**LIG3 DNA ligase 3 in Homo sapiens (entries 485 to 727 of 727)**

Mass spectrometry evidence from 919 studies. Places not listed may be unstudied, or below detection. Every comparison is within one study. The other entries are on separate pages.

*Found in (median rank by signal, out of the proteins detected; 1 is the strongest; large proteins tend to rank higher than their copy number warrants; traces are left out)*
• HFF-1 cells (Homo sapiens with Human betaherpesvirus 5) | rank 2900 of 5100 (1 study)
• ES-2 cells | rank 2900 of 4800 (1 study)
• skin organoid epidermis | rank 3500 of 7100 (1 study)
• IGROV1 cells | rank 3000 of 5200 (1 study)
• iPSC-derived dopaminergic neurons | rank 3900 of 8800 (1 study)
• HEK293A cells | rank 2800 of 4400 (1 study)
• iPSC-derived macrophages | rank 3600 of 7200 (2 studies, 2900 to 4200)
• iPSC-derived astrocytes | rank 3500 of 6800 (4 studies, 1800 to 4100)
• dermal fibroblasts | rank 3200 of 5900 (5 studies, 2800 to 4400)
• CD4+ CAR-T cells | rank 3000 of 5100 (1 study)
• germinal vesicle oocytes | rank 3300 of 6000 (1 study)
• BT40 cells | rank 2900 of 4600 (1 study)
• glioblastoma cells | rank 3600 of 7200 (3 studies, 1400 to 3800)
• lung tumor | rank 3300 of 5800 (2 studies, 2300 to 4200)
• thyroid gland | rank 2700 of 4000 (1 study)
• skeletal muscle | rank 3100 of 5100 (1 study)
• brain endothelial cells | rank 4000 of 8500 (1 study)
• A549-ACE2 cells (Homo sapiens with Severe acute respiratory syndrome-related coronavirus) | rank 3300 of 5700 (1 study)
• aortic endothelial cells | rank 4000 of 8600 (1 study)
• N/TERT keratinocytes | rank 3000 of 4700 (1 study)
• SCaBER cells | rank 3200 of 5400 (1 study)
• H1299 cells | rank 3800 of 7500 (2 studies, 2600 to 5000)
• bone marrow mesenchymal stromal cells | rank 3400 of 5800 (1 study)
• pericytes | rank 3500 of 6500 (1 study)
• hepatic stellate cells | rank 3500 of 6400 (1 study)
• tonsil | rank 3100 of 5000 (1 study)
• enteroids | rank 3600 of 6300 (1 study)
• transplanted colon organoids | rank 3100 of 4700 (1 study)
• iPSC-derived microglia | rank 3700 of 6700 (2 studies, 3000 to 4400)
• pericytes (Homo sapiens with Severe acute respiratory syndrome coronavirus 2) | rank 3700 of 6500 (1 study)
• HUVEC-CS cells | rank 3500 of 5900 (1 study)
• pericytes (Homo sapiens with Human immunodeficiency virus 1 with Severe acute respiratory syndrome coronavirus 2) | rank 3700 of 6500 (1 study)
• anterior lens capsule | rank 3400 of 5500 (1 study)
• kidney endothelial cells | rank 4300 of 8500 (1 study)
• AsPC-1 cells | rank 3800 of 6700 (1 study)
• adrenal gland | rank 3900 of 6900 (2 studies, 3600 to 4100)
• PEO1 cells | rank 3700 of 6300 (1 study)
• lung endothelial cells | rank 4300 of 8500 (1 study)
• endothelial colony forming cells | rank 4300 of 8300 (1 study)
• lung adenocarcinoma cells | rank 3900 of 7100 (2 studies, 3500 to 4400)
• DKFZ-BT66 cells | rank 3600 of 5700 (1 study)
• proximal tubular epithelial cells | rank 3800 of 6400 (1 study)
• umbilical vein endothelial cells | rank 3700 of 5900 (3 studies, 2400 to 4300)
• AC16 cells | rank 3900 of 6500 (2 studies, 3600 to 4100)
• iPSC-derived midbrain dopaminergic neurons | rank 3900 of 6800 (2 studies, 3800 to 4100)
• DKFZ-BT40 cells | rank 3600 of 5600 (1 study)
• LM3 cells | rank 3500 of 5300 (1 study)
• intestinal epithelial cell monolayers | rank 3600 of 5500 (1 study)
• colon goblet cells | rank 4000 of 6800 (1 study)
• intestinal organoid monolayers (Homo sapiens with microbial community) | rank 3900 of 6300 (1 study)
• pancreatic stroma | rank 3600 of 5300 (1 study)
• pleura | rank 3700 of 5500 (1 study)
• liver endothelial cells | rank 4600 of 8400 (1 study)
• SK-MEL-2 cells | rank 4100 of 6600 (1 study)
• IMR-90 cells | rank 4400 of 7500 (1 study)
• synovial fibroblasts | rank 3900 of 6000 (1 study)
• cardiac endothelial cells | rank 4700 of 8400 (1 study)
• prefrontal cortex | rank 4900 of 8500 (1 study)
• blood outgrowth endothelial cells | rank 4900 of 8300 (1 study)
• GSC456 glioblastoma stem cells | rank 4700 of 7000 (1 study)

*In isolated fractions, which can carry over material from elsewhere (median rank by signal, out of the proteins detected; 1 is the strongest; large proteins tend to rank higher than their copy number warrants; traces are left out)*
• Huh7 cells, nucleus | rank 180 of 4200 (1 study)
• HEK293 cells, chromatin | rank 240 of 4500 (1 study)
• Jurkat cells, nucleus | rank 170 of 1900 (1 study)
• HAP1 cells, nucleus | rank 220 of 2400 (1 study)
• RPE1 cells, chromatin | rank 390 of 4600 (1 study)
• fibroblasts, nucleus (Homo sapiens with Murine respirovirus) | rank 500 of 6600 (1 study)
• fibroblasts, nucleus | rank 540 of 6600 (1 study)
• HEK293T cells, extracellular vesicles | rank 520 of 4200 (1 study)
• HL-60 cells, nucleus | rank 320 of 1300 (1 study)
• HEK293F cells, nucleus | rank 650 of 5100 (1 study)
• HCT116 cells, nucleus | rank 490 of 2700 (3 studies, 360 to 1200)
• HEK293 cells, Sarkosyl-soluble fraction | rank 610 of 3300 (1 study)
• kidney organoids, cellular fraction | rank 710 of 4100 (1 study)
• KBM-7 cells, chromatin | rank 650 of 3200 (1 study)
• ARH-77 cells, cell surface | rank 620 of 2500 (1 study)
• metastatic melanoma tissue, extracellular vesicles | rank 980 of 6000 (1 study)
• Huh7 cells, cytoplasm | rank 970 of 5700 (1 study)
• K562 cells, NP-40-soluble fraction | rank 1000 of 5400 (1 study)
• BEAS-2B cells, nucleus | rank 820 of 3600 (1 study)
• RPMI 8226 cells, cell surface | rank 810 of 3400 (1 study)
• glioblastoma cells, mitochondria-associated membranes | rank 1300 of 7500 (1 study)
• naive pluripotent stem cells, chromatin | rank 1100 of 5600 (1 study)
• AMO-1 cells, cell surface | rank 830 of 3000 (2 studies, 710 to 950)
• kidney organoids, extracellular matrix | rank 900 of 3500 (1 study)
• HEK293 cells, nucleoplasm | rank 930 of 3700 (2 studies, 810 to 1000)
• iPSC-derived cortical neurons, insoluble fraction | rank 930 of 3200 (1 study)
• iPSC-derived cardiac fibroblast matrix, decellularized extracellular matrix | rank 1400 of 5700 (1 study)
• HBEC34-KT cells, culture medium | rank 1400 of 5000 (1 study)
• NGP cells, plasma membrane | rank 1400 of 5500 (1 study)
• HEK293F cells, cytoplasm | rank 1700 of 5700 (1 study)

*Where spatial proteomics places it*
• nucleus | NCI-H1568 cells, NCI-H1975 cells, NCI-H2009 cells, NCI-H727 cells, SGBS preadipocytes, iNeurons, HCT116 cells
• chromatin | U2OS cells, THP-1 cells, A549 cells

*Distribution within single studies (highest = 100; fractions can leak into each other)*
• T47D cells 100, HCC1419 cells 91, HCC1143 cells 83, CAL-51 cells 83, down to SUM149PT cells 56
• MDA-MB-453 cells 100, HCC1599 cells 94, HCC2157 cells 80, MDA-MB-231 cells 62, down to HCC1937 cells 44
• Kupffer cells 100, liver sinusoidal endothelial cells 56, hepatic stellate cells 41, hepatocytes 23
• embryoid bodies 100, induced pluripotent stem cells 91, foreskin fibroblasts 41
• embryoid bodies 100, embryonic stem cells 85, foreskin fibroblasts 47
• embryoid bodies 100, embryonic stem cells 100, foreskin fibroblasts 53
• NB4 cells 100, KG-1 cells 94, KG-1a cells 91, HL-60 cells 86, down to Mono-Mac-6 cells 43
• COR-L24 cells 100, TT cells 63, KYSE-270 cells 61, SU.86.86 cells 50
• embryonic stem cells 100, 2102Ep cells 40
• induced pluripotent stem cells 100, iPSC-derived endothelial cells 29, HUVEC 20
• Jurkat cells 100, HEK293T cells 63, SK-N-AS cells 55, CAL-33 cells 37
• HuH-6 cells 100, HuH-1 cells 85, Hep3B cells 65, HepG2 cells 63, down to HLE cells 34
• K562 cells 100, Jurkat cells 86, NCI-H2030 cells 52, A431 cells 42, down to BLM cells 32
• MIA PaCa-2 cells 100, PANC-1 cells 90, SW1990 cells 72, Panc 10.05 cells 37, down to AsPC-1 cells 19
• Huh-6 cells 100, HuH-1 cells 85, Hep3B cells 65, HepG2 cells 63, down to HLE cells 34
• GIN8 cells 100, GIN31 cells 68, GIN28 cells 65, astrocytes 45
• fractions of neural stem cells: nucleus 100, whole 26, cytosol 16
• fractions of HEK293T cells: whole 100, microsomes 85, SEC61b-positive ER membrane vesicles 47

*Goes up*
• human 22Rv1 prostate cancer cells vs human RWPE-1 benign prostate epithelial cells | 22Rv1 prostate cancer cells vs benign RWPE-1 cells, both in MEM | 2.7x (n=3)
• human cultured cells | cysteine vs untreated | 1.6x (n=3)
• human HCT116 colorectal cancer cells | CSC-enriched spheroids in serum-free 3D culture vs adherent parental cells in serum-containing medium | 3.1x (n=3)
• crude chromatin fraction of human HEK293 cells | heat shock vs control | 3.1x (n=3)
• crude chromatin fraction of human HEK293 cells | heat shock followed by recovery vs control | 2.5x (n=3)
• human HFFF-TERT fibroblasts | MG132 (from 2 h after infection) vs no MG132, in vaccinia virus infection at 12 h | 1.6x (n=3)
• human HT-29 colorectal adenocarcinoma cells | 25 µM mitragynine (24 h) vs DMSO vehicle | 1.5x (n=5)
• human iPSC-derived NGN2-induced glial-free excitatory neurons (igNeurons) differentiated from iPSCs | 9 days of differentiation vs undifferentiated iPSCs | 2.8x (n=3)
• human induced pluripotent stem cells 201B7 vs human dermal fibroblasts HDF1388 in culture | iPSC 201B7 vs parental dermal fibroblasts | 6.4x (n=3)
• human imatinib-resistant ImR K562 cells transduced with shRNA | LIN28A shRNA knockdown vs scrambled shRNA | 1.3x (n=3)
• immortalized human KM155C25 skeletal muscle satellite cells | differentiation day 4 (96 h) vs proliferating myoblasts (day -1) | 1.4x (n=3)
• liver tissue from patients with hepatocellular carcinoma | hepatocellular carcinoma tumor vs adjacent non-tumor tissue | 3.8x (n=124)
• formalin-fixed paraffin-embedded liver tissue from patients with hepatocellular carcinoma | lymphocyte-rich hepatocellular carcinoma vs adjacent normal tissue | 2.1x (n=13)
• human LNCaP prostate cancer cells vs human RWPE-1 benign prostate epithelial cells | LNCaP prostate cancer cells vs benign RWPE-1 cells, both in MEM | 1.9x (n=3)
• early-stage non-small cell lung cancer tumours | large cell neuroendocrine carcinoma vs adenocarcinoma | 1.5x (n=10)
• human MCF7 breast cancer cells | STARD7 shRNA knockdown vs control shRNA | 1.6x (n=3)
• human MDA-MB-231 breast cancer cells vs human MCF-10A breast epithelial cells | MDA-MB-231 triple-negative breast cancer cells vs non-tumorigenic MCF-10A cells | 1.9x (n=9)
• sonicate fluid from arthroplasty components removed at revision surgery from people | periprosthetic joint infection vs non-infectious arthroplasty failure | 2.3x (n=24)

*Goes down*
• primary B cells isolated from human peripheral blood and cultured | EBV infection (28 days) vs uninfected | 1.3x (n=3)
• engineered cardiac microtissues from human embryonic stem cell-derived cardiomyocytes and fibroblasts | hESC-macrophage engraftment vs no macrophages, day 3 | 2.1x (n=7)
• engineered cardiac microtissues from human embryonic stem cell-derived cardiomyocytes and fibroblasts | hESC-macrophage engraftment vs no macrophages, day 14 | 2.9x (n=9)
• 10-week cortical organoids differentiated from human induced pluripotent stem cells vs human induced pluripotent stem cells (UCLiOO017-A-1 line) | cortical organoids (IDMA medium) vs undifferentiated iPSCs | 2.9x (n=3)
• 10-week cortical organoids differentiated from human induced pluripotent stem cells vs human induced pluripotent stem cells (UCLiOO017-A-1 line) | cortical organoids (BrainPhys medium) vs undifferentiated iPSCs | 6.3x (n=3)
• cultured human cells | STM METTL3 inhibitor vs DMSO | 1.5x (n=4)
• normal human dermal fibroblasts cultured in vitro | conversion into adipocyte-like cells vs non-converted fibroblasts | 8.4x (n=6)
• adipocytes differentiated in culture from stromal vascular fraction cells of human subcutaneous adipose tissue | rosiglitazone vs solvent control | 1.5x (n=7)
• FACS-sorted erythroid cells from in vitro differentiation of human CD34+ hematopoietic stem and progenitor cells | orthochromatic stage vs polychromatophilic stage | 1.6x (n=4)
• human HAP1 cells | IFNα2a vs untreated, in USP18 knockout | quantified only in KO (n=3)
• human HCT116 colorectal cancer cells | BRG1 knockout after 8 months vs early time point | 1.4x (n=2)
• human HEK293 cells | MFN2-FLAG re-expression vs MFN2 knockout | 1.5x (n=5)
• human HEK293T cells | MG132 vs DMSO in complete medium | 1.6x (n=4)
• lysosomes purified from human HEK293T cells | LYSET knockout vs wild type | 3.5x (n=3)
• human induced pluripotent stem cells undergoing hepatogenic differentiation | day 12 of hepatogenic differentiation vs day 0 undifferentiated | 2.1x (n=4)
• human induced pluripotent stem cells undergoing hepatogenic differentiation | day 12 of HC3X differentiation vs day 0 undifferentiated | 2.7x (n=4)
• polysomes isolated from human Huh7 cells | poliovirus (3 h) vs mock | 6.8x (n=3)
• polysomes isolated from human Huh7 cells | poliovirus (4 h) vs mock | 3.1x (n=3)
• NP-40-insoluble fraction of human IMR90 lung fibroblasts | replicative senescent vs proliferative | 1.5x (n=4)
• NP-40-insoluble fraction of human IMR90 lung fibroblasts | replicative senescent vs proliferative, both ATP-supplemented | 1.6x (n=4)
• total lysate of human IMR90 lung fibroblasts | replicative senescent vs proliferative | 1.5x (n=4)
• proliferative early-passage human IMR90 lung fibroblasts | Inflachromene (5 days) vs untreated | 2.5x (n=3)
• human hiPSC-derived Ngn2-induced neurons vs human hiPSCs | Ngn2-induced neurons (18 days) vs hiPSCs | 2x (n=2)
• H9 human embryonic stem cells differentiating into induced neurons by NGN2 induction | day 2 vs day 0 of neuronal differentiation | 1.5x (n=2)
• H9 human embryonic stem cells differentiating into induced neurons by NGN2 induction | day 4 vs day 0 of neuronal differentiation | 1.6x (n=2)
• H9 human embryonic stem cells differentiating into induced neurons by NGN2 induction | day 6 vs day 0 of neuronal differentiation | 1.6x (n=2)
• H9 human embryonic stem cells differentiating into induced neurons by NGN2 induction | day 8 vs day 0 of neuronal differentiation | 1.5x (n=2); this study has 2 more such comparisons
• human iPSC-derived cardiomyocytes | day 60 vs day 5 of maturation, wild type | 4.3x (n=3)
• human iPSC-derived cardiomyocytes | day 60 vs day 5 of maturation, cTnC D65A mutant | 5.1x (n=3)
• human iPSC-derived endothelial cells vs human induced pluripotent stem cells | iPSC-derived endothelial cells (day 21) vs undifferentiated iPSCs | 3.3x (n=3)
• human induced pluripotent stem cells differentiated into keratinocytes in culture | day 17 of differentiation vs day 0 | 1.8x (n=5)
• human KOLF2.1J iPSCs differentiated into neurons in culture | day 28 of neuronal differentiation vs undifferentiated iPSCs | 1.7x (n=5)
• human Ff-I01 iPSCs differentiated into hepatocyte-like cells in 2D culture | day 17 of differentiation vs day 0 iPSCs | 1.4x (n=2)
• human Ff-I01 iPSCs differentiated into hepatocyte-like cells in 2D culture | day 21 of differentiation vs day 0 iPSCs | 1.7x (n=3)
• human K029A melanoma cells | chronic BRAF-inhibitor resistant vs parental, both DMSO-treated | 1.5x (n=3)
• NP-40-soluble proteins of human K562 cells | heat shock (0 h recovery) vs mock shock | 2.2x (n=3)
• NP-40-soluble proteins of human K562 cells | heat shock (1 h recovery) vs mock shock | 2x (n=3)
• NP-40-soluble proteins of human K562 cells | heat shock (2 h recovery) vs mock shock | 1.9x (n=3)
• NP-40-soluble proteins of human K562 cells | heat shock (3 h recovery) vs mock shock | 1.9x (n=3)
• lysosomes isolated by Lyso-IP from human K562 CRISPRi cells (total lysosomal extract) | MYLIP knockdown vs non-targeting control | 1.3x (n=3)
• lysosomes isolated by Lyso-IP from human K562 CRISPRi cells (total lysosomal extract) | ATP6V1E1 knockdown vs non-targeting control | 1.5x (n=3)
• monocyte-derived myeloid cells from healthy human blood donors vs monocytes from healthy human blood donors | M1 macrophages vs monocytes | 1.8x (n=3)
• monocyte-derived myeloid cells from healthy human blood donors vs monocytes from healthy human blood donors | M2 macrophages vs monocytes | 2.2x (n=3)
• human MCF-7 breast cancer cells | 3T3-L1A-derived extracellular vesicles (2 µg/ml, 48 h) vs untreated | 1.5x (n=9)
• human MDA-MB-231 breast cancer cells | palbociclib (7 days) vs DMSO, in serum-containing medium | 2.2x (n=2)
• human MDA-MB-231 breast cancer cells | palbociclib (7 days) vs DMSO, serum-free medium for the last 24 h | 1.9x (n=3)
• primary human myotubes differentiated in culture from skeletal muscle myoblasts in serum-free medium | day 10 vs day 1 of differentiation, with IGF1 | 1.6x (n=4)
• formalin-fixed paraffin-embedded pancreas tissue from people | acinar cell carcinoma vs normal | 3.8x (n=9)
• formalin-fixed paraffin-embedded pancreas tissue from people | pancreatoblastoma vs normal | 2.9x (n=9)
• formalin-fixed paraffin-embedded pancreas tissue from people | pancreatic ductal adenocarcinoma vs normal | 2.5x (n=9)
• pancreatic cells differentiated in vitro from human embryonic stem cell line HUES8 | day 59 duct-like organoids vs day 13 pancreatic progenitors | 1.8x (n=3)
• human ReNcell neural stem cells differentiated into neurons | day 18 vs day 0 of neuronal induction, 2D culture | 1.4x (n=2)
• human RPE1 cells arrested in G1 with palbociclib | palbociclib 6 days vs 2 days | 1.5x (n=3)
• human RPE1 cells arrested in G1 with palbociclib | palbociclib alone (enlarged) vs palbociclib plus Torin1 for 6 days | 1.7x (n=3)
• human RPE1 cells arrested in G1 with palbociclib | enlarged cells vs contact-inhibited cells, both in palbociclib for 6 days | 1.4x (n=3)
• PMA-differentiated human THP-1 macrophages vs human THP-1 cells | PMA-differentiated M0 macrophages vs undifferentiated THP-1 monocytes | 2.7x (n=3)
• human WI-38 fibroblast cells | aging vs control | 2.1x

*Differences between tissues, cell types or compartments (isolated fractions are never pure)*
• Homo sapiens | blood outgrowth endothelial cells vs umbilical vein endothelial cells, both untreated | 1.8x lower (n=3)
• Homo sapiens CD4+ T cells | nucleus vs cytosol, resting cells | 2.8x higher (n=3)
• cortical brain tissue of healthy adult humans | isolated cerebral vessels vs bulk cortical tissue | 5.6x higher (n=4)
• Homo sapiens cultured cells | nucleus vs cytoplasm in mock-infected cells | 21x higher (n=4)
• Homo sapiens | embryonic stem cells vs foreskin fibroblasts | quantified only in hESCs (n=3)
• Homo sapiens | fibroblasts vs iPSCs | 2.1x lower (n=3)
• Homo sapiens | foreskin fibroblasts vs H9 embryonic stem cells | 1.8x lower (n=3)
• Homo sapiens | foreskin fibroblasts vs HS980 embryonic stem cells | 1.9x lower (n=3)
• Homo sapiens HEK293F cells | nuclear fraction vs cytoplasmic fraction | 3.8x higher (n=4)
• Homo sapiens | HUVECs vs iPSCs | 4.6x lower (n=3)
• Homo sapiens iPSC-derived cortical neurons | neurites vs somata, wild-type ZNF804A | 2x lower (n=5)
• extracellular vesicles from conditioned medium of human Jurkat cells | 30,000 g pellet vs 10,000 g pellet | 2.3x lower (n=3)
• extracellular vesicles from conditioned medium of human Jurkat cells | 100,000 g pellet vs 10,000 g pellet | 2.6x lower (n=3)
• Homo sapiens | KURAMOCHI vs OVSAHO cells | 1.9x lower (n=6)
• Homo sapiens | KURAMOCHI vs NIHOVCAR3 cells | 1.8x lower (n=6)
• sorted cells of the IDH1-mutant astrocytoma-derived line LGG275 after growth factor withdrawal | CD44-negative GLAST-negative oligodendrocyte-like cells vs CD44-positive GLAST-positive astrocyte-like cells | 2.1x higher (n=3)
• Homo sapiens | liver sinusoidal endothelial cells vs hepatocytes | 2.5x higher (n=3)
• Homo sapiens | MCF-7 vs HEK293 cells | 4.2x lower (n=3)
• human neural stem cells | nucleus vs whole cell input | 3.8x higher (n=4)
• human neural stem cells | nucleus vs cytosol | 6.3x higher (n=4)
• Homo sapiens | islets vs exocrine tissue, non-pregnant | 1.5x lower (n=6)
• Homo sapiens | PC3 vs 22RV1 cells, both vehicle controls in full medium | 1.9x lower (n=2)
• Homo sapiens | RKO cells vs iPSCs | 1.7x lower (n=3)
• Homo sapiens | skull vs vertebra | 1.6x lower (n=15)

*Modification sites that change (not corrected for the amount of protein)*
• K907 acetylation (P49916): human HAP1 cells | MS-275 (3 µM, 24 h) vs untreated | 1.3x lower (n=3)
• S210 phosphorylation (P49916): human 5637 bladder cancer cells | hypoxia and glucose deprivation vs normoxia and glucose-replete | 1.9x lower (n=3)
• S210 phosphorylation (P49916): human 59M ovarian cancer cells | CT45 siRNA vs control siRNA, carboplatin | 1.6x lower (n=4)
• S210 phosphorylation (P49916): FACS-sorted erythroid cells from in vitro differentiation of human CD34+ hematopoietic stem and progenitor cells | orthochromatic stage vs polychromatophilic stage | 5x lower (n=4)
• S210 phosphorylation (P49916): human NCI-H358 lung cancer cells | MRTX1257 (24 h) vs DMSO | 1.8x lower (n=4)
• S210 phosphorylation (P49916): human MDA-MB-231 breast cancer cells | 500 nM HSND80 (24 h) vs DMSO | 3.6x lower (n=4)
• S210 phosphorylation (P49916): human MIA PaCa-2 pancreatic cancer cells | MRTX1257 (24 h) vs DMSO | 3.4x lower (n=4)
• S210 phosphorylation (P49916): human OVCAR5 ovarian cancer cells | cisplatin for 24 h vs untreated, V5 control cells | 2x lower (n=4)
• S210 phosphorylation (P49916): human OVCAR5 ovarian cancer cells | cisplatin for 24 h vs untreated, V5-CT45 cells | 2.2x lower (n=4)
• S210 phosphorylation (P49916): human pancreatic ductal adenocarcinoma cells | copanlisib plus subasumstat (24 h) vs vehicle control (24 h) | 1.9x lower (n=3)
• S210 phosphorylation (P49916): human retinal pigment epithelial cells | okadaic acid vs untreated | 1.3x lower (n=3)
• S210 phosphorylation (P49916): human RPE1 epithelial cells | DYRK1B-SFB overexpression (doxycycline, 36 h) vs DYRK1B control line | 1.9x lower (n=2)
• S210 phosphorylation (P49916): human RPE-1 retinal pigment epithelial cells | DYRK1A(WT)-SFB overexpression vs parental | 3x lower (n=4)
• S210 phosphorylation (P49916): human RPE-1 retinal pigment epithelial cells | kinase-dead DYRK1A(K188R)-SFB vs wild-type DYRK1A-SFB overexpression | 2.9x higher (n=4)
• S210 phosphorylation (P49916): human pluripotent stem cells differentiating into cerebral organoids | 8 days vs 0 min of differentiation | 1.6x lower (n=4)
• S210 phosphorylation (P49916): human SW837 colorectal cancer cells | MRTX1257 (24 h) vs DMSO | 1.4x lower (n=4)
• S210 phosphorylation (P49916): human U251 glioblastoma cells | 10 µM ALGERNON (72 h) vs untreated | 1.6x higher (n=4)
• S227 phosphorylation (P49916): human hepatocellular carcinoma cells, phosphopeptide-enriched | glucagon vs vehicle | quantified only in glucagon (n=4)
• S227 phosphorylation (P49916): human OVCAR5 ovarian cancer cells | cisplatin for 24 h vs untreated, V5 control cells | 2.4x lower (n=4)
• S227 phosphorylation (P49916): human OVCAR5 ovarian cancer cells | cisplatin for 24 h vs untreated, V5-CT45 cells | 3.2x lower (n=4)
• S242 phosphorylation (P49916): FACS-sorted erythroid cells from in vitro differentiation of human CD34+ hematopoietic stem and progenitor cells | orthochromatic stage vs polychromatophilic stage | 2.1x lower (n=4)
• S242 phosphorylation (P49916): human HCT116 cells | Salmonella infection (30 min) vs uninfected | 1.8x lower (n=3)
• S242 phosphorylation (P49916): human HMEC-1 microvascular endothelial cells | calcium ionophore-derived EVs (30 min) vs PBS | 2.1x higher (n=3)
• S242 phosphorylation (P49916): human MIA PaCa-2 pancreatic cancer cells | MRTX1257 (24 h) vs DMSO | 1.4x lower (n=4)
• S242 phosphorylation (P49916): human PANC-1 pancreatic carcinoma cells | vvDD-IL2 vaccinia virus infection vs mock | 1.3x lower (n=4)
• S242 phosphorylation (P49916): human RPE1 epithelial cells | DYRK1B-SFB overexpression (doxycycline, 36 h) vs DYRK1B control line | 1.9x lower (n=2)
• S242 phosphorylation (P49916): human RPE-1 retinal pigment epithelial cells | kinase-dead DYRK1A(K188R)-SFB vs wild-type DYRK1A-SFB overexpression | 2.3x higher (n=4)
• S887 phosphorylation (P49916): human PANC-1 pancreatic carcinoma cells | vvDD-IL2 vaccinia virus infection vs mock | 2.5x higher (n=4)
• S889 phosphorylation (P49916): human PANC-1 pancreatic carcinoma cells | vvDD-IL2 vaccinia virus infection vs mock | 3x higher (n=4)
• S912 phosphorylation (P49916): human MM.1S multiple myeloma cells | z-VAD-FMK added to carfilzomib vs carfilzomib alone | 1.9x lower (n=3)
• S912 phosphorylation (P49916): human SW-480 colorectal adenocarcinoma cells | LB-100 (4 µM, 12 h) vs untreated | 2.2x higher (n=4)
• S913 phosphorylation (P49916): human Jurkat T cells | activation for 6 h vs unstimulated | 4.5x higher (n=3)
• T209 phosphorylation (P49916): human pluripotent stem cells differentiating into cerebral organoids | 8 days vs 0 min of differentiation | 1.5x lower (n=4)
• T244 phosphorylation (P49916): differentiated human SGBS adipocytes at day 12 vs human SGBS preadipocytes | differentiated adipocytes (solvent) vs preadipocytes | 2.8x higher (n=4)